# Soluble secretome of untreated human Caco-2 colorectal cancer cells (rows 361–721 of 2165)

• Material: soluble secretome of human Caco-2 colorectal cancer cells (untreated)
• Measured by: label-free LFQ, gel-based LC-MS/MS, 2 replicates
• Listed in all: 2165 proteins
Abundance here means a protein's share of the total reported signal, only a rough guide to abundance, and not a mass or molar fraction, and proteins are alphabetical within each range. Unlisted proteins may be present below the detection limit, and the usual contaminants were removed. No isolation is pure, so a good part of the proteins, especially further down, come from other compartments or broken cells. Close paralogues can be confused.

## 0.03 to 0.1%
Aminoacylase-1 (ACY1): usual location: cytoplasm; Adhesion G-protein coupled receptor G6 (ADGRG6): usual location: cell membrane; Neuroblast differentiation-associated protein AHNAK (AHNAK): usual location: nucleus; Aldo-keto reductase family 1 member C3 (AKR1C3): usual location: cytoplasm; Diamine oxidase [copper-containing] (AOC1): usual location: secreted and extracellular space; AP-2 complex subunit beta (AP2B1): usual location: cell membrane and membrane; Acylamino-acid-releasing enzyme (APEH): usual location: cytoplasm; Actin-related protein 2/3 complex subunit 2 (ARPC2): usual location: cytoplasm and cytoskeleton; Actin-related protein 2/3 complex subunit 4 (ARPC4): usual location: cytoplasm and cytoskeleton; Argininosuccinate lyase (ASL); Attractin (ATRN): usual location: cell membrane and secreted; Multifunctional protein CAD (CAD): usual location: cytoplasm and nucleus; Cullin-associated NEDD8-dissociated protein 1 (CAND1/CAND2): usual location: cytoplasm and nucleus; Carbonyl reductase [NADPH] 1 (CBR1): usual location: cytoplasm; T-complex protein 1 subunit zeta (CCT6A): usual location: cytoplasm.
Cysteine and histidine-rich domain-containing protein 1 (CHORDC1); UMP-CMP kinase (CMPK1): usual location: nucleus and cytoplasm; Cochlin (COCH): usual location: secreted and extracellular space; Procollagen galactosyltransferase 1 (COLGALT1): usual location: endoplasmic reticulum; Catechol O-methyltransferase (COMT): usual location: cytoplasm and cell membrane; Coatomer subunit alpha (COPA): usual location: cytoplasm and Golgi; Coronin-1C (CORO1C/CORO6): usual location: cell membrane and cell projection; Cystatin-B (CSTB): usual location: cytoplasm and nucleus; Procathepsin L (CTSL): usual location: lysosome and apical cell membrane; Src substrate cortactin (CTTN): usual location: cytoplasm and cytoskeleton; Aspartate--tRNA ligase, cytoplasmic (DARS1): usual location: cytoplasm and cytosol; ATP-dependent RNA helicase A (DHX9): usual location: nucleus and nucleoplasm; Deoxyribonuclease-1 (DNASE1): usual location: secreted and zymogen granule; Dihydropyrimidinase-related protein 2 (DPYSL2): usual location: cytoplasm and cytosol; Elongation factor 1-delta (EEF1D): usual location: nucleus.
Eukaryotic translation initiation factor 2 subunit 3 (EIF2S3/EIF2S3B): usual location: cytoplasm and cytosol; Gamma-enolase (ENO2): usual location: cytoplasm and cell membrane; ERO1-like protein alpha (ERO1A): usual location: endoplasmic reticulum and Golgi; Protein FAM3C (FAM3C): usual location: secreted and cytoplasmic vesicle; Protocadherin Fat 1 (FAT1): usual location: cell membrane and nucleus; Peptidyl-prolyl cis-trans isomerase FKBP3 (FKBP3): usual location: nucleus; Peptidyl-prolyl cis-trans isomerase FKBP4 (FKBP4): usual location: cytoplasm and cytosol; Fibromodulin (FMOD): usual location: secreted and extracellular space; RNA-binding protein FUS (FUS): usual location: nucleus; Glucose-6-phosphate 1-dehydrogenase (G6PD): usual location: cytoplasm and cytosol; Glutamine--fructose-6-phosphate aminotransferase [isomerizing] 1 (GFPT1); Alpha-galactosidase A (GLA): usual location: lysosome; Glyoxalase domain-containing protein 4 (GLOD4): usual location: mitochondrion; Growth factor receptor-bound protein 2 (GRB2): usual location: nucleus and cytoplasm; Histone H1.5 (H1-5): usual location: nucleus and chromosome.
Heme-binding protein 1 (HEBP1): usual location: cytoplasm; Heterogeneous nuclear ribonucleoprotein A/B (HNRNPAB): usual location: nucleus and cytoplasm; Heterogeneous nuclear ribonucleoprotein H (HNRNPH1): usual location: nucleus and nucleoplasm; Heterogeneous nuclear ribonucleoprotein U (HNRNPU): usual location: nucleus and chromosome; Hypoxanthine-guanine phosphoribosyltransferase (HPRT1): usual location: cytoplasm; Heat shock 70 kDa protein 6 (HSPA6/HSPA7); Intercellular adhesion molecule 1 (ICAM1): usual location: membrane; Insulin-like growth factor 2 (IGF2): usual location: secreted; Cation-independent mannose-6-phosphate receptor (IGF2R): usual location: Golgi and endosome membrane; Insulin-like growth factor-binding protein 4 (IGFBP4): usual location: secreted; Importin-5 (IPO5): usual location: cytoplasm and nucleus; Far upstream element-binding protein 2 (KHSRP): usual location: nucleus and cytoplasm; Neural cell adhesion molecule L1 (L1CAM): usual location: cell membrane and cell projection; Laminin subunit beta-3 (LAMB3): usual location: secreted and extracellular space; LIM and SH3 domain protein 1 (LASP1): usual location: cytoplasm and cell cortex.
Lamin-B2 (LMNB2): usual location: nucleus; Lymphocyte antigen 75 (LY75): usual location: membrane; Core histone macro-H2A.1 (MACROH2A1): usual location: nucleus and chromosome; Alpha-mannosidase 2 (MAN2A1): usual location: Golgi; Lysosomal alpha-mannosidase (MAN2B1): usual location: lysosome; Beta-mannosidase (MANBA): usual location: lysosome; NADP-dependent malic enzyme (ME1/ME3): usual location: cytoplasm; Nucleoside diphosphate kinase A (NME1): usual location: cytoplasm and nucleus; Puromycin-sensitive aminopeptidase (NPEPPS/NPEPPSL1): usual location: cytoplasm and cytosol; Nuclear mitotic apparatus protein 1 (NUMA1): usual location: nucleus and nucleoplasm; Obg-like ATPase 1 (OLA1): usual location: cytoplasm and nucleus; Ubiquitin thioesterase OTUB1 (OTUB1): usual location: cytoplasm; Bifunctional phosphoribosylaminoimidazole carboxylase/phosphoribosylaminoimidazole succinocarboxamide synthetase (PAICS); Pterin-4-alpha-carbinolamine dehydratase (PCBD1): usual location: cytoplasm and nucleus; Poly(rC)-binding protein 2 (PCBP2/PCBP3): usual location: nucleus and cytoplasm.
6-phosphogluconolactonase (PGLS): usual location: cytoplasm; Lysosomal phospholipase A and acyltransferase (PLA2G15): usual location: lysosome and secreted; Putative phospholipase B-like 2 (PLBD2): usual location: lysosome; Protein O-glucosyltransferase 3 (POGLUT3): usual location: endoplasmic reticulum; Inorganic pyrophosphatase (PPA1): usual location: cytoplasm; Serine/threonine-protein phosphatase PP1-alpha catalytic subunit (PPP1CA): usual location: cytoplasm and nucleus; Lysosomal Pro-X carboxypeptidase (PRCP): usual location: lysosome; Peroxiredoxin-5, mitochondrial (PRDX5): usual location: mitochondrion and cytoplasm; Prominin-1 (PROM1): usual location: apical cell membrane and cell projection; Serine protease 23 (PRSS23): usual location: secreted; Proteasome subunit alpha type-4 (PSMA4): usual location: cytoplasm and nucleus; 26S proteasome non-ATPase regulatory subunit 11 (PSMD11): usual location: nucleus and cytoplasm; 26S proteasome non-ATPase regulatory subunit 2 (PSMD2); Proteasome activator complex subunit 1 (PSME1); Proteasome activator complex subunit 2 (PSME2).
Ras-related protein Rab-11B (RAB11B/RAB11A): usual location: recycling endosome membrane and cytoplasmic vesicle; Ras-related protein Rab-7a (RAB7A): usual location: cytoplasmic vesicle and phagosome membrane; Reticulocalbin-1 (RCN1): usual location: endoplasmic reticulum; Large ribosomal subunit protein uL10 (RPLP0/RPLP0P6): usual location: nucleus and cytoplasm; Small ribosomal subunit protein uS17 (RPS11): usual location: cytoplasm and nucleus; Small ribosomal subunit protein uS3 (RPS3): usual location: cytoplasm and nucleus; Corticosteroid-binding globulin (SERPINA6): usual location: secreted; Sucrase-isomaltase, intestinal (SI): usual location: apical cell membrane; Tyrosine-protein phosphatase non-receptor type substrate 1 (SIRPA/SIRPB1/SIRPG): usual location: membrane; Solute carrier family 2, facilitated glucose transporter member 3 (SLC2A3/SLC2A14): usual location: cell membrane and perikaryon; Amino acid transporter heavy chain SLC3A2 (SLC3A2): usual location: apical cell membrane and cell membrane; Small nuclear ribonucleoprotein Sm D3 (SNRPD3): usual location: cytoplasm and cytosol; Sorbitol dehydrogenase (SORD): usual location: mitochondrion and cell projection; Hsc70-interacting protein (ST13/ST13P5/ST13P4): usual location: cytoplasm; Threonine--tRNA ligase 1, cytoplasmic (TARS1/TARS2): usual location: cytoplasm.
Translationally-controlled tumor protein (TPT1/TPT1P8): usual location: cytoplasm; Twinfilin-1 (TWF1): usual location: cytoplasm and cytoskeleton; Thioredoxin (TXN): usual location: nucleus and cytoplasm; SUMO-conjugating enzyme UBC9 (UBE2I): usual location: nucleus and cytoplasm.

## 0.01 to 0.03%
3-ketoacyl-CoA thiolase, mitochondrial (ACAA2): usual location: mitochondrion; Angiotensin-converting enzyme 2 (ACE2): usual location: secreted and cell membrane; Actin-related protein 2 (ACTR2): usual location: cytoplasm and cytoskeleton; Disintegrin and metalloproteinase domain-containing protein 10 (ADAM10): usual location: cell membrane and Golgi; Alcohol dehydrogenase class-3 (ADH5): usual location: cytoplasm; Adenylosuccinate synthetase isozyme 2 (ADSS2/ADSS1): usual location: cytoplasm and mitochondrion; N(4)-(beta-N-acetylglucosaminyl)-L-asparaginase (AGA): usual location: lysosome; Aminoacyl tRNA synthase complex-interacting multifunctional protein 1 (AIMP1): usual location: nucleus and cytoplasm; Aldo-keto reductase family 1 member D1 (AKR1D1): usual location: cytoplasm; Annexin A3 (ANXA3); AP-1 complex subunit beta-1 (AP1B1): usual location: Golgi and cytoplasmic vesicle; Apoptosis inhibitor 5 (API5): usual location: nucleus and cytoplasm; Adenine phosphoribosyltransferase (APRT): usual location: cytoplasm; ADP-ribosylation factor 1 (ARF1/ARF3): usual location: Golgi and synapse; Actin-related protein 2/3 complex subunit 1B (ARPC1B): usual location: cytoplasm and cytoskeleton; Argininosuccinate synthase (ASS1): usual location: cytoplasm and cytosol; V-type proton ATPase catalytic subunit A (ATP6V1A): usual location: cytoplasm and cytosol; V-type proton ATPase subunit B, brain isoform (ATP6V1B2): usual location: apical cell membrane and melanosome; Beta-1,4-galactosyltransferase 4 (B4GALT4): usual location: Golgi and secreted; Beta-1,4-galactosyltransferase 5 (B4GALT5/B4GALT6): usual location: Golgi; Bleomycin hydrolase (BLMH): usual location: cytoplasm and cytoplasmic granule; 3'(2'),5'-bisphosphate nucleotidase 1 (BPNT1); Calcyclin-binding protein (CACYBP): usual location: nucleus and cytoplasm.
Soluble calcium-activated nucleotidase 1 (CANT1): usual location: endoplasmic reticulum and Golgi; F-actin-capping protein subunit alpha-1 (CAPZA1): usual location: cytoplasm and cytoskeleton; F-actin-capping protein subunit alpha-2 (CAPZA2); Chromobox protein homolog 1 (CBX1): usual location: nucleus; Complement decay-accelerating factor (CD55): usual location: cell membrane and secreted; CD59 glycoprotein (CD59): usual location: cell membrane and secreted; Cadherin-related family member 5 (CDHR5): usual location: apical cell membrane and cell projection; Cingulin (CGN/CGNL1): usual location: cell junction and tight junction; Chitinase-3-like protein 1 (CHI3L1): usual location: secreted and extracellular space; Chloride intracellular channel protein 4 (CLIC4/CLIC2): usual location: cytoplasm and cytoskeleton; Calsyntenin-3 (CLSTN3): usual location: postsynaptic cell membrane and endoplasmic reticulum; CCHC-type zinc finger nucleic acid binding protein (CNBP): usual location: nucleus and cytoplasm; Coatomer subunit beta (COPB1): usual location: cytoplasm and Golgi; Coatomer subunit beta' (COPB2): usual location: cytoplasm and cytosol; Coatomer subunit gamma-1 (COPG1): usual location: cytoplasm and Golgi; Coronin-1B (CORO1B): usual location: cytoplasm and cytoskeleton; Carboxypeptidase E (CPE): usual location: cytoplasmic vesicle and secretory vesicle; Carboxypeptidase N catalytic chain (CPN1): usual location: secreted and extracellular space; Carboxypeptidase Q (CPQ): usual location: endoplasmic reticulum and Golgi; Cysteine and glycine-rich protein 1 (CSRP1): usual location: nucleus; m7GpppX diphosphatase (DCPS): usual location: cytoplasm and nucleus; N(G),N(G)-dimethylarginine dimethylaminohydrolase 1 (DDAH1); Epithelial discoidin domain-containing receptor 1 (DDR1/DDR2): usual location: cell membrane and secreted.
Probable ATP-dependent RNA helicase DDX17 (DDX17): usual location: nucleus and nucleolus; Probable ATP-dependent RNA helicase DDX6 (DDX6): usual location: cytoplasm and p-body; Dihydrolipoyl dehydrogenase, mitochondrial (DLD): usual location: mitochondrion and nucleus; DnaJ homolog subfamily C member 3 (DNAJC3): usual location: endoplasmic reticulum; Aspartyl aminopeptidase (DNPEP): usual location: cytoplasm; Dipeptidyl peptidase 2 (DPP7): usual location: lysosome and cytoplasmic vesicle; Desmoglein-2 (DSG2): usual location: cell membrane and cell junction; Desmoplakin (DSP): usual location: cell junction and desmosome; Destrin (DSTN); Endothelial differentiation-related factor 1 (EDF1): usual location: cytoplasm and nucleus; Elongation factor 1-beta (EEF1B2); Ephrin-A1 (EFNA1): usual location: cell membrane and secreted; Eukaryotic translation initiation factor 1A, X-chromosomal (EIF1AX): usual location: cytoplasm; Eukaryotic translation initiation factor 2A (EIF2A); Eukaryotic translation initiation factor 2 subunit 1 (EIF2S1): usual location: cytoplasm and stress granule; Eukaryotic translation initiation factor 3 subunit A (EIF3A): usual location: cytoplasm; Eukaryotic translation initiation factor 3 subunit B (EIF3B): usual location: cytoplasm and stress granule; Eukaryotic initiation factor 4A-II (EIF4A2); Enhancer of rudimentary homolog (ERH): usual location: nucleus; Coagulation factor X (F10): usual location: secreted; Protein FAM151A (FAM151A): usual location: membrane; Protein FAM3B (FAM3B): usual location: secreted; F-box only protein 2 (FBXO2): usual location: cytoplasm and microsome membrane.
Fumarate hydratase, mitochondrial (FH): usual location: mitochondrion and cytoplasm; Peptidyl-prolyl cis-trans isomerase FKBP1A (FKBP1A/FKBP1C): usual location: cytoplasm and cytosol; Peptidyl-prolyl cis-trans isomerase FKBP2 (FKBP2): usual location: endoplasmic reticulum; Far upstream element-binding protein 1 (FUBP1): usual location: nucleus; Tissue alpha-L-fucosidase (FUCA1): usual location: lysosome; Ras GTPase-activating protein-binding protein 1 (G3BP1): usual location: cytoplasm and cytosol; Galactocerebrosidase (GALC): usual location: lysosome; Polypeptide N-acetylgalactosaminyltransferase 6 (GALNT6): usual location: Golgi; Trifunctional purine biosynthetic protein adenosine-3 (GART); Gamma-glutamylcyclotransferase (GGCT); Glutaredoxin-3 (GLRX3): usual location: cytoplasm and cytosol; Glypican-1 (GPC1): usual location: cell membrane and endosome; Glutathione S-transferase A2 (GSTA2): usual location: cytoplasm; Guanylin (GUCA2A): usual location: secreted; Beta-glucuronidase (GUSB): usual location: lysosome; Histone H2A type 2-B (H2AC21): usual location: nucleus and chromosome; Histone H2A type 1-C (H2AC6/H2AC25/H2AC4): usual location: nucleus and chromosome; Histidine--tRNA ligase, cytoplasmic (HARS1): usual location: cytoplasm; Hephaestin (HEPH): usual location: basolateral cell membrane; Adenosine 5'-monophosphoramidase HINT1 (HINT1): usual location: cytoplasm and nucleus; High mobility group protein B2 (HMGB2): usual location: nucleus and chromosome; Hydroxymethylglutaryl-CoA synthase, cytoplasmic (HMGCS1): usual location: cytoplasm; Heterogeneous nuclear ribonucleoprotein A0 (HNRNPA0): usual location: nucleus.
Heterogeneous nuclear ribonucleoprotein H3 (HNRNPH3): usual location: nucleus; Heterogeneous nuclear ribonucleoprotein M (HNRNPM): usual location: nucleus and nucleolus; Heterogeneous nuclear ribonucleoprotein R (HNRNPR): usual location: nucleus and microsome; Heat shock 70 kDa protein 13 (HSPA13): usual location: microsome and endoplasmic reticulum; Isopentenyl-diphosphate Delta-isomerase 1 (IDI1/IDI2): usual location: peroxisome; Gamma-interferon-inducible lysosomal thiol reductase (IFI30): usual location: secreted and lysosome; Insulin-like growth factor 2 mRNA-binding protein 1 (IGF2BP1): usual location: nucleus and cytoplasm; Isochorismatase domain-containing protein 1 (ISOC1); IST1 homolog (IST1): usual location: cytoplasmic vesicle and cytoplasm; Kinesin-1 heavy chain (KIF5B/KIF5A): usual location: cytoplasm and cytoskeleton; Importin subunit alpha-1 (KPNA2): usual location: cytoplasm and nucleus; Kinectin (KTN1): usual location: endoplasmic reticulum; Laminin subunit beta-2 (LAMB2): usual location: secreted and extracellular space; Lysosome-associated membrane glycoprotein 1 (LAMP1): usual location: lysosome and endosome membrane; LIM domain and actin-binding protein 1 (LIMA1): usual location: cytoplasm and cell junction; Protein lin-7 homolog C (LIN7C/LIN7A/LIN7B): usual location: cell membrane and basolateral cell membrane; Lysosomal acid lipase/cholesteryl ester hydrolase (LIPA): usual location: lysosome; Prolow-density lipoprotein receptor-related protein 1 (LRP1): usual location: cell membrane and membrane; Leucine-rich repeat-containing protein 59 (LRRC59): usual location: microsome membrane and endoplasmic reticulum; Protein mago nashi homolog 2 (MAGOHB): usual location: nucleus; Microtubule-associated protein 4 (MAP4): usual location: cytoplasm and cytoskeleton; Mitogen-activated protein kinase 1 (MAPK1/MAPK4): usual location: cytoplasm and cytoskeleton; S-adenosylmethionine synthase isoform type-2 (MAT2A).
DNA replication licensing factor MCM4 (MCM4): usual location: nucleus and chromosome; DNA replication licensing factor MCM6 (MCM6): usual location: nucleus and chromosome; Melanotransferrin (MELTF): usual location: cell membrane; LRP chaperone MESD (MESD): usual location: endoplasmic reticulum; Hepatocyte growth factor receptor (MET): usual location: membrane and secreted; Lactadherin (MFGE8): usual location: membrane and secreted; Multiple inositol polyphosphate phosphatase 1 (MINPP1): usual location: endoplasmic reticulum and secreted; MOB kinase activator 1A (MOB1A); Hepatocyte growth factor-like protein (MST1/MST1L): usual location: secreted; C-1-tetrahydrofolate synthase, cytoplasmic (MTHFD1): usual location: cytoplasm; Alpha-N-acetylgalactosaminidase (NAGA): usual location: lysosome; Alpha-N-acetylglucosaminidase (NAGLU): usual location: lysosome; Nuclear autoantigenic sperm protein (NASP): usual location: cytoplasm and nucleus; NAD(P)H-hydrate epimerase (NAXE): usual location: mitochondrion and secreted; Natural cytotoxicity triggering receptor 3 ligand 1 (NCR3LG1): usual location: cell membrane; Nectin-2 (NECTIN2): usual location: cell membrane; Neogenin (NEO1): usual location: cell membrane; Non-POU domain-containing octamer-binding protein (NONO): usual location: nucleus and nucleolus; Nephronectin (NPNT): usual location: secreted and extracellular space; Nuclear migration protein nudC (NUDC): usual location: cytoplasm and cytoskeleton; Nuclear transport factor 2 (NUTF2): usual location: cytoplasm and cytosol; Alpha-1-acid glycoprotein 2 (ORM2): usual location: secreted; Prolyl 4-hydroxylase subunit alpha-1 (P4HA1): usual location: endoplasmic reticulum.
Platelet-activating factor acetylhydrolase IB subunit beta (PAFAH1B1): usual location: cytoplasm and cytoskeleton; Platelet-activating factor acetylhydrolase IB subunit alpha1 (PAFAH1B3): usual location: cytoplasm; Peptidyl-glycine alpha-amidating monooxygenase (PAM): usual location: cytoplasmic vesicle and secretory vesicle membrane; PDZ and LIM domain protein 1 (PDLIM1): usual location: cytoplasm and cytoskeleton; Glycerol-3-phosphate phosphatase (PGP); D-3-phosphoglycerate dehydrogenase (PHGDH); Procollagen-lysine,2-oxoglutarate 5-dioxygenase 2 (PLOD2): usual location: rough endoplasmic reticulum membrane; Phospholipid transfer protein (PLTP): usual location: secreted and nucleus; Pyridoxine-5'-phosphate oxidase (PNPO); POTE ankyrin domain family member E (POTEE/POTEKP); Peptidyl-prolyl cis-trans isomerase C (PPIC): usual location: cytoplasm; Peptidyl-prolyl cis-trans isomerase-like 1 (PPIL1): usual location: nucleus; Periplakin (PPL): usual location: cell junction and desmosome; Serine/threonine-protein phosphatase 2A 65 kDa regulatory subunit A alpha isoform (PPP2R1A): usual location: cytoplasm and nucleus; Palmitoyl-protein thioesterase 1 (PPT1): usual location: lysosome and secreted; Prolyl endopeptidase (PREP): usual location: cytoplasm; DNA-dependent protein kinase catalytic subunit (PRKDC): usual location: nucleus and nucleolus; Protein arginine N-methyltransferase 1 (PRMT1): usual location: nucleus and nucleoplasm; Pre-mRNA-processing factor 19 (PRPF19): usual location: nucleus and nucleoplasm; Proactivator polypeptide-like 1 (PSAPL1): usual location: secreted; Proteasome subunit beta type-7 (PSMB7): usual location: cytoplasm and nucleus; 26S proteasome regulatory subunit 4 (PSMC1): usual location: cytoplasm and nucleus; 26S proteasome regulatory subunit 7 (PSMC2): usual location: cytoplasm.
26S proteasome regulatory subunit 6B (PSMC4): usual location: cytoplasm and nucleus; 26S proteasome regulatory subunit 8 (PSMC5): usual location: cytoplasm and nucleus; 26S proteasome regulatory subunit 10B (PSMC6): usual location: cytoplasm and nucleus; 26S proteasome non-ATPase regulatory subunit 1 (PSMD1); 26S proteasome non-ATPase regulatory subunit 13 (PSMD13); 26S proteasome non-ATPase regulatory subunit 3 (PSMD3); 26S proteasome non-ATPase regulatory subunit 6 (PSMD6); Proteasome activator complex subunit 3 (PSME3): usual location: nucleus and cytoplasm; Prostaglandin reductase 1 (PTGR1): usual location: cytoplasm; Poly(U)-binding-splicing factor PUF60 (PUF60): usual location: nucleus; Glutamine--tRNA ligase (QARS1): usual location: cytoplasm and cytosol; Ras-related protein Rab-1B (RAB1B/RAB1C): usual location: cytoplasm and membrane; Ras-related protein Rab-6A (RAB6A): usual location: Golgi and cytoplasmic vesicle; Ras-related C3 botulinum toxin substrate 1 (RAC1): usual location: cell membrane and melanosome; UV excision repair protein RAD23 homolog B (RAD23B): usual location: nucleus and cytoplasm; DNA repair protein RAD50 (RAD50): usual location: nucleus and chromosome; RNA-binding protein Raly (RALY): usual location: nucleus; Ras-related protein Rap-1b (RAP1B/RAP1BL): usual location: cell membrane and cytoplasm; Retinoic acid receptor responder protein 1 (RARRES1): usual location: membrane and secreted; Arginine--tRNA ligase, cytoplasmic (RARS1): usual location: cytoplasm and cytosol; Histone-binding protein RBBP4 (RBBP4): usual location: nucleus and chromosome; Histone-binding protein RBBP7 (RBBP7): usual location: nucleus; Protein RCC2 (RCC2): usual location: nucleus and nucleolus.
Receptor expression-enhancing protein 5 (REEP5): usual location: endoplasmic reticulum and sarcoplasmic reticulum membrane; Transforming protein RhoA (RHOA): usual location: cell membrane and cytoplasm; Aminopeptidase B (RNPEP): usual location: secreted; Large ribosomal subunit protein uL23 (RPL23A): usual location: cytoplasm and nucleus; Large ribosomal subunit protein eL30 (RPL30): usual location: cytoplasm; Large ribosomal subunit protein uL18 (RPL5): usual location: cytoplasm and nucleus; Large ribosomal subunit protein P1 (RPLP1); Regulation of nuclear pre-mRNA domain-containing protein 1B (RPRD1B): usual location: nucleus; Small ribosomal subunit protein uS11 (RPS14): usual location: cytoplasm and nucleus; Small ribosomal subunit protein eS1 (RPS3A): usual location: cytoplasm and nucleus; Small ribosomal subunit protein eS4, X isoform (RPS4X): usual location: cytoplasm and nucleus; Reticulon-4 (RTN4): usual location: endoplasmic reticulum and cell membrane; RuvB-like 1 (RUVBL1): usual location: nucleus and nucleoplasm; RuvB-like 2 (RUVBL2): usual location: nucleus and nucleoplasm; Protein S100-A6 (S100A6): usual location: nucleus and cytoplasm; SUMO-activating enzyme subunit 1 (SAE1): usual location: nucleus; SAP domain-containing ribonucleoprotein (SARNP): usual location: nucleus; Protein transport protein Sec23A (SEC23A): usual location: cytoplasmic vesicle and copii-coated vesicle membrane; Protein transport protein Sec31A (SEC31A): usual location: cytoplasm and cytoplasmic vesicle; Methanethiol oxidase (SELENBP1): usual location: nucleus and cytoplasm; Semaphorin-3B (SEMA3B): usual location: secreted and endoplasmic reticulum; Septin-2 (SEPTIN2): usual location: cytoplasm and cytoskeleton; Septin-7 (SEPTIN7/SEPTIN14): usual location: cytoplasm and chromosome.
Septin-9 (SEPTIN9): usual location: cytoplasm and cytoskeleton; Kallistatin (SERPINA4): usual location: secreted; Serpin B6 (SERPINB6): usual location: cytoplasm; Pigment epithelium-derived factor (SERPINF1): usual location: secreted and melanosome; Protein SET (SET): usual location: cytoplasm and cytosol; SH3 domain-binding glutamic acid-rich-like protein 3 (SH3BGRL3): usual location: cytoplasm and cytosol; Nucleotide exchange factor SIL1 (SIL1): usual location: endoplasmic reticulum; S-phase kinase-associated protein 1 (SKP1); Structural maintenance of chromosomes protein 1A (SMC1A): usual location: nucleus and chromosome; Structural maintenance of chromosomes protein 3 (SMC3): usual location: nucleus and chromosome; Cyclic GMP-AMP phosphodiesterase SMPDL3A (SMPDL3A): usual location: secreted; Staphylococcal nuclease domain-containing protein 1 (SND1): usual location: cytoplasm and nucleus; U1 small nuclear ribonucleoprotein A (SNRPA): usual location: nucleus; Small nuclear ribonucleoprotein-associated proteins B and B' (SNRPB/SNRPN): usual location: cytoplasm and cytosol; Small nuclear ribonucleoprotein E (SNRPE): usual location: cytoplasm and cytosol; Sorcin (SRI): usual location: cytoplasm and sarcoplasmic reticulum membrane; Serine/arginine-rich splicing factor 2 (SRSF2): usual location: nucleus and nucleoplasm; Serine/arginine-rich splicing factor 3 (SRSF3): usual location: nucleus and cytoplasm; Serine/arginine-rich splicing factor 7 (SRSF7): usual location: nucleus and cytoplasm; START domain-containing protein 10 (STARD10): usual location: cell projection and cilium; Serine-threonine kinase receptor-associated protein (STRAP): usual location: cytoplasm and nucleus; Protein SGT1 homolog (SUGT1): usual location: cytoplasm and nucleus; Small ubiquitin-related modifier 2 (SUMO2/SUMO4): usual location: nucleus and pml body.
Trefoil factor 2 (TFF2): usual location: secreted; Protein TFG (TFG): usual location: endoplasmic reticulum; Tissue factor pathway inhibitor (TFPI): usual location: secreted and microsome membrane; Thrombospondin-1 (THBS1): usual location: secreted and cell surface; Talin-1 (TLN1): usual location: cell projection and ruffle membrane; Torsin-1B (TOR1B): usual location: endoplasmic reticulum and nucleus; Nucleoprotein TPR (TPR): usual location: nucleus and nuclear pore complex; Tubulin beta-8 chain (TUBB8): usual location: cytoplasm and cytoskeleton; Ubiquitin-conjugating enzyme E2 D2 (UBE2D2/UBE2D4); Ubiquitin-conjugating enzyme E2 K (UBE2K): usual location: cytoplasm; Ubiquitin carboxyl-terminal hydrolase isozyme L1 (UCHL1): usual location: cytoplasm and endoplasmic reticulum; Ubiquitin carboxyl-terminal hydrolase isozyme L3 (UCHL3): usual location: cytoplasm; UDP-glucose 6-dehydrogenase (UGDH); UL16-binding protein 2 (ULBP2/RAET1G/RAET1L): usual location: cell membrane and endoplasmic reticulum; Ubiquitin carboxyl-terminal hydrolase 14 (USP14): usual location: cytoplasm and cell membrane; Ubiquitin carboxyl-terminal hydrolase 5 (USP5): usual location: cytoplasm and stress granule; Synaptic vesicle membrane protein VAT-1 homolog (VAT1): usual location: cytoplasm and mitochondrion; Vacuolar protein sorting-associated protein 26A (VPS26A): usual location: cytoplasm and endosome membrane; Vacuolar protein sorting-associated protein 29 (VPS29): usual location: cytoplasm and membrane; Vacuolar protein sorting-associated protein 35 (VPS35): usual location: cytoplasm and membrane; Tryptophan--tRNA ligase, cytoplasmic (WARS1): usual location: cytoplasm; Y-box-binding protein 1 (YBX1): usual location: cytoplasm and nucleus.